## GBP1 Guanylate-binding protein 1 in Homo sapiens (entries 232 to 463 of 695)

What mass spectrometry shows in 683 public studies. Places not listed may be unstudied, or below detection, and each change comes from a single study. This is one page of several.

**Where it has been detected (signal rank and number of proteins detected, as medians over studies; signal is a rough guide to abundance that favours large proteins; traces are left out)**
* pancreatic stroma | #1000 of 2000 (1 study)
* trigeminal ganglion | #1100 of 2300 (1 study)
* HK-2 cells (Homo sapiens with Severe acute respiratory syndrome coronavirus 2) | #1500 of 4300 (1 study)
* esophagus | #1800 of 5800 (3 studies, 1300 to 1900)
* cardiac fibroblasts | #1300 of 3200 (2 studies, 1200 to 1500)
* liver microtissues | #850 of 1300 (1 study)
* osteosarcoma cells | #2000 of 7100 (1 study)
* thymus | #1300 of 3100 (1 study)
* urinary bladder | #1300 of 3100 (2 studies, 690 to 1900)
* bronchial epithelial cells | #1800 of 5500 (1 study)
* dermal lymphatic endothelial cells | #1600 of 4600 (1 study)
* B cells | #1300 of 2900 (3 studies, 1200 to 1300)
* thoracic aorta | #2000 of 6800 (1 study)
* gingival crevicular fluid (Homo sapiens with microbial community) | #1200 of 2500 (1 study)
* thyroid | #1100 of 1900 (1 study)
* HGEK-16 gingival keratinocytes (Homo sapiens with Aggregatibacter aphrophilus) | #1400 of 3300 (1 study)
* skin | #1400 of 3400 (9 studies, middle half 1100 to 1700)
* terminal ileum | #960 of 1500 (1 study)
* right atrium | #1800 of 5200 (2 studies, 1700 to 1900)
* A431/CCKBR cells | #1500 of 3500 (1 study)
* adrenal gland | #2000 of 6300 (3 studies, 1700 to 3600)
* THP-1 macrophages | #1700 of 4800 (3 studies, 1100 to 2500)
* MM.1S cells | #2000 of 6100 (4 studies, 1400 to 3200)
* A549 cells (Homo sapiens with Influenza A virus) | #2100 of 7300 (2 studies, 1500 to 2800)
* dermal interstitial fluid | #900 of 1300 (1 study)
* EOL-1 cells | #1900 of 5900 (1 study)
* trophectoderm stem cells | #1400 of 3000 (1 study)
* bone marrow mesenchymal stem cells | #1600 of 4000 (3 studies, 960 to 2100)
* vertebra | #1900 of 5700 (1 study)
* CD34+ hematopoietic stem/progenitor cells | #2100 of 7000 (1 study)
* HFFF-TERT fibroblasts (Homo sapiens with Human betaherpesvirus 5) | #2100 of 7000 (2 studies, 1000 to 3300)
* thyroid gland | #1600 of 4100 (2 studies, 1300 to 2000)
* bone marrow plasma cells | #2000 of 5900 (1 study)
* ascending colon | #1200 of 2300 (1 study)
* AC16 cells | #2100 of 6500 (2 studies, 1900 to 2300)
* left ventricle myocardium | #1300 of 2700 (1 study)
* MD55A3 cells | #2300 of 7700 (1 study)
* urothelial tumoroids | #1600 of 3800 (1 study)
* jejunal mucosa | #2100 of 6400 (1 study)
* 3D bone model | #1500 of 3300 (1 study)
* seminal vesicle | #1100 of 1800 (1 study)
* olfactory neuroepithelial cells | #1400 of 2900 (1 study)
* left ventricle | #2000 of 5600 (4 studies, 2000 to 4000)
* colorectal adenoma | #1900 of 5200 (2 studies, 840 to 3000)
* HT-1080 cells | #2200 of 6600 (4 studies, 1900 to 2500)
* RPE1 cells | #1700 of 3800 (4 studies, 1100 to 2600)
* exocrine pancreas parenchyma | #1300 of 2500 (1 study)
* endothelial colony forming cells | #2500 of 8300 (1 study)
* bone marrow mesenchymal stromal cells | #1900 of 4800 (2 studies, 1300 to 2500)
* SaOS-2 cells | #2000 of 5400 (2 studies, 1700 to 2300)
* blood outgrowth endothelial cells | #2500 of 8300 (1 study)
* infrarenal aorta | #1300 of 2300 (1 study)
* sonicate fluid | #1400 of 2700 (1 study)
* Jurkat cells | #2200 of 6500 (14 studies, middle half 1700 to 3100)
* BT-20 cells | #2100 of 6000 (2 studies, 1700 to 2600)
* kidney | #1700 of 3900 (5 studies, 970 to 2100)
* medulla oblongata | #1500 of 2900 (1 study)
* HGEK-16 gingival keratinocytes (Homo sapiens with Aggregatibacter aphrophilus with Aggregatibacter actinomycetemcomitans) | #1600 of 3300 (1 study)
* NIH:OVCAR-3 cells | #2000 of 4900 (1 study)
* SCC13 cells | #1900 of 4400 (1 study)
* SiHa cells (Homo sapiens with Human papillomavirus type 16) | #1800 of 3900 (1 study)
* honeycomb cyst airway | #1700 of 3500 (1 study)
* KG-1 cells | #2200 of 6000 (1 study)
* A2780 cells | #2200 of 6100 (2 studies, 1100 to 3300)
* HGEK-16 gingival keratinocytes | #1600 of 3100 (1 study)
* dermis | #1400 of 2500 (2 studies, 960 to 1900)
* KM12 cells | #1900 of 4300 (1 study)
* giant cell tumor of bone cells | #2400 of 7000 (1 study)
* DLD-1 cells | #2400 of 6800 (2 studies, 510 to 4300)
* SCaBER cells | #2100 of 5400 (1 study)
* pancreatic cancer cells | #2300 of 6300 (1 study)
* fibroblasts (Homo sapiens with human cytomegalovirus) | #2400 of 6600 (1 study)
* endothelial cells | #1900 of 4300 (1 study)
* Caki-1 cells | #1400 of 2200 (1 study)
* SEM cells | #2700 of 8100 (1 study)
* iPSC-derived retinal pigment epithelium | #2600 of 7600 (1 study)
* cancer cell lines | #2500 of 6900 (2 studies, 980 to 4000)
* esophageal epithelium | #1500 of 2500 (1 study)
* prostate | #1500 of 2500 (3 studies, 780 to 4000)
* pelvis | #2200 of 5400 (1 study)
* liver endothelial cells | #2800 of 8400 (1 study)
* aortic endothelial cells | #2400 of 6100 (2 studies, 1500 to 3300)
* epidermis | #1600 of 2600 (1 study)
* Purkinje cells | #1800 of 3400 (1 study)
* heart left ventricle | #2500 of 6800 (2 studies, 2300 to 2700)
* RC-K8 cells | #2700 of 7800 (1 study)
* granulosa cells | #2200 of 5200 (2 studies, 1500 to 3000)
* right ventricle myocardium | #1600 of 2600 (1 study)
* skull | #2000 of 4200 (2 studies, 2000 to 2100)
* nasal epithelium ALI culture | #2100 of 4300 (1 study)
* internal thoracic artery endothelial cells | #1700 of 3000 (1 study)
* glioblastoma stem cells | #1800 of 3400 (1 study)
* bone marrow mesenchymal progenitor cells | #1900 of 3500 (1 study)
* mobilized peripheral blood CD34+ cells | #2900 of 8300 (1 study)
* fibroblasts (Homo sapiens with Human betaherpesvirus 5) | #2600 of 6900 (1 study)
* Caco-2 cells (Homo sapiens with Severe acute respiratory syndrome coronavirus 2) | #2300 of 5200 (1 study)
* GSC456 glioblastoma stem cells | #2700 of 7000 (1 study)
* urine | #1500 of 2300 (1 study)
* lung microvascular endothelial cells | #2200 of 4600 (1 study)
* HMEC-1 cells | #1900 of 3300 (1 study)
* colon goblet cells | #2700 of 6800 (1 study)
* OV81.2 cells | #2800 of 7200 (1 study)
* myocardium | #2500 of 6000 (1 study)
* Capan-2 cells | #2300 of 4900 (1 study)
* brain | #2500 of 5700 (2 studies, 1800 to 3100)
* kidney tubulointerstitium | #2700 of 6800 (1 study)
* SNU-423 cells | #2700 of 6600 (1 study)
* AML blasts | #2500 of 5800 (2 studies, 1900 to 3100)
* MCF7-TR cells | #1900 of 3100 (1 study)
* urothelial tumor cells | #2000 of 3700 (1 study)
* gingival fibroblasts (Homo sapiens with Human alphaherpesvirus 1) | #2400 of 5200 (1 study)
* KMS-34 cells | #2300 of 4700 (1 study)
* lung endothelial cells | #3200 of 8500 (1 study)
* Panc 10.05 cells | #2500 of 5500 (1 study)
* OVSAHO cells | #2400 of 5000 (1 study)
* HPAF-II cells | #2100 of 3800 (2 studies, 1300 to 3000)
* HPDE cells | #1800 of 2500 (1 study)
* skeletal muscle myotubes | #2000 of 3400 (2 studies, 2000 to 2100)
* pancreatic duct-like organoids | #2200 of 3900 (1 study)
* aortic valve | #2200 of 3800 (1 study)
* MCF10A cells | #3000 of 7200 (5 studies, 980 to 3400)
* brainstem | #2200 of 4000 (1 study)
* blood neutrophils | #2200 of 4000 (6 studies, 800 to 2700)
* subcutaneous adipose tissue | #2500 of 4800 (2 studies, 2300 to 2600)
* cervical squamous cell carcinoma cells | #2800 of 6300 (1 study)
* lymphoma cell lines | #3400 of 9100 (1 study)
* choroid plexus organoids | #2800 of 6300 (1 study)
* teratoma | #2100 of 3400 (1 study)
* T47D cells | #2800 of 5800 (2 studies, 2200 to 3300)
* SCC61 cells | #2100 of 3300 (1 study)
* iPSC-derived macrophages | #3100 of 7200 (2 studies, 2000 to 4200)
* pancreatic neuroendocrine neoplasm | #3000 of 7000 (1 study)
* cardiac endothelial cells | #3300 of 8400 (1 study)
* HCCLM3 cells | #2800 of 5800 (1 study)
* peripheral blood leukemia cells | #2800 of 5600 (1 study)
* OVCAR-3 cells | #3400 of 8700 (2 studies, 2400 to 4500)
* NCI-H292 cells | #2900 of 6000 (1 study)
* aortic smooth muscle cells | #2700 of 5300 (1 study)
* MDA-MB-415 cells | #2400 of 4000 (1 study)
* adipocytes | #2100 of 3000 (1 study)
* AsPC-1 cells | #3100 of 6700 (1 study)
* HMC3 cells | #3400 of 8200 (1 study)
* kidney endothelial cells | #3500 of 8500 (1 study)
* SK-OV-3 cells | #2300 of 3900 (1 study)
* 1321N1 cells | #3900 of 11000 (1 study)
* high-grade glioma | #2200 of 3500 (2 studies, 1300 to 3100)
* NCI-H1568 cells | #3200 of 7200 (1 study)
* U-87 MG cells | #2700 of 4900 (2 studies, 1700 to 3700)
* proximal tubular epithelial cells | #3000 of 6400 (1 study)
* Ewing sarcoma xenograft tumors (Homo sapiens with Mus musculus) | #2900 of 5600 (1 study)
* U251 cells | #3100 of 6600 (2 studies, 2200 to 4000)
* NCI-H838 cells | #2100 of 3100 (1 study)
* WPMY-1 cells | #2100 of 3100 (1 study)
* SU.86.86 cells | #3500 of 7900 (1 study)
* intestinal organoid monolayers (Homo sapiens with microbial community) | #3100 of 6300 (1 study)
* HPAC cells | #3100 of 6100 (1 study)
* interventricular septum | #2900 of 5400 (1 study)
* skin tumor | #3200 of 6500 (1 study)
* brain endothelial cells | #3700 of 8500 (1 study)
* vertebra bone marrow | #2900 of 5400 (1 study)
* heart | #2600 of 4200 (1 study)
* coronary artery endothelial cells | #2800 of 4800 (1 study)
* pelvis bone marrow | #3000 of 5500 (1 study)
* CaOV3 cells | #2900 of 5000 (1 study)
* endometrium | #2500 of 4000 (1 study)
* right atrial appendage | #2500 of 3900 (1 study)
* MCF7 cells | #3700 of 8100 (4 studies, 980 to 5400)
* entorhinal cortex | #2800 of 4800 (1 study)
* A549 cells (Homo sapiens with Influenza B virus) | #3000 of 5300 (1 study)
* IMR-90 cells | #3600 of 7500 (1 study)
* OE33 cells | #2500 of 3700 (1 study)
* LM3 cells | #3100 of 5300 (1 study)
* rectal cancer | #2700 of 4000 (1 study)
* glioma stem cells | #3100 of 5300 (2 studies, 2100 to 4100)
* KBM-7 cells | #3700 of 7500 (1 study)
* AML cells | #3300 of 6000 (1 study)
* SK-MEL-2 cells | #3800 of 8000 (1 study)
* RPMI 8226 cells | #3000 of 4900 (1 study)
* temporal artery | #2800 of 4200 (1 study)
* cerebral cortex | #3200 of 5600 (3 studies, 2700 to 4600)
* U-937 cells | #3300 of 5800 (1 study)
* medulloblastoma | #3800 of 7700 (2 studies, 3200 to 4400)
* HepG2 cells | #3000 of 4800 (3 studies, 1700 to 4100)
* gastric cancer cell lines | #3800 of 7500 (1 study)
* LS1034 cells | #3900 of 7900 (1 study)
* JHOC-5 cells | #3200 of 5100 (1 study)
* white matter | #3700 of 6900 (1 study)
* KM12SM cells | #3700 of 6700 (1 study)
* pancreas | #3600 of 6300 (2 studies, 3300 to 3800)
* soleus muscle | #3100 of 4700 (2 studies, 2300 to 3900)
* N/TERT keratinocytes | #3200 of 4700 (1 study)
* A549 cells | #3800 of 6800 (4 studies, 2600 to 4500)
* A549 cells (Homo sapiens with Severe acute respiratory syndrome coronavirus 2) | #3200 of 4500 (1 study)
* SK-MEL-147 cells | #4200 of 8000 (1 study)
* prefrontal cortex | #4400 of 8500 (1 study)
* KM12C cells | #3900 of 6800 (1 study)
* hippocampus | #3300 of 4800 (1 study)
* SW620 cells | #4100 of 7200 (1 study)
* EBC-1 cells | #4100 of 7100 (1 study)
* medulloblastoma tumor | #4500 of 8300 (1 study)
* BT-474 cells | #4200 of 7300 (2 studies, 2100 to 6400)
* BLM cells | #4300 of 7700 (1 study)
* microglia | #4200 of 7200 (1 study)
* SK-MEL-28 cells | #5200 of 11000 (1 study)
* PC-3 cells | #4500 of 7900 (2 studies, 3100 to 5900)
* intestinal epithelial cell monolayers | #3800 of 5500 (1 study)
* K029A cells | #4000 of 6300 (1 study)
* MCF7 and T47D cells | #4500 of 7400 (1 study)
* D283 Med cells | #5100 of 9600 (1 study)
* EA.hy926 cells | #4600 of 7900 (2 studies, 4000 to 5300)
* A375 cells | #4500 of 7200 (4 studies, 640 to 5300)
* cerebral organoids | #4400 of 6900 (2 studies, 3600 to 5300)
* iPSC-derived endothelial cells | #4400 of 6700 (1 study)
* iPSC-derived cardiomyocytes | #4400 of 6500 (1 study)
* N/TERT-1 keratinocytes | #4600 of 6900 (1 study)
* HaCaT cells | #5200 of 9000 (2 studies, 4700 to 5700)
* embryoid bodies | #5200 of 9000 (1 study)
* K562 cells | #5000 of 8100 (1 study)
* transplanted colon organoids | #4500 of 6700 (1 study)
* Huh7 cells | #5300 of 9000 (4 studies, 2900 to 5700)
* LP-1 cells | #5000 of 8100 (1 study)
* embryonic stem cells | #5400 of 9000 (1 study)
* colon organoids | #5100 of 7500 (1 study)
* lentoid bodies | #5600 of 8700 (1 study)
* LS180 cells | #7100 of 11000 (1 study)
* HCT116 cells | #7400 of 11000 (1 study)

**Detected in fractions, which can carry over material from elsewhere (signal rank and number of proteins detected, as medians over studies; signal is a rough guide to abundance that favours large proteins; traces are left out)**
* fibroblasts, cytosol (Homo sapiens with Murine respirovirus) | #420 of 5900 (1 study)
* iPSC-derived astrocytes, culture medium | #350 of 3100 (1 study)
* blood serum, depleted of abundant proteins | #250 of 1000 (2 studies, 250 to 260)
* regulatory T cells, extracellular vesicles | #250 of 840 (1 study)
* monocyte-derived macrophages, cell surface | #260 of 890 (1 study)
* iPSC-derived astrocytes, extracellular vesicles | #530 of 3600 (1 study)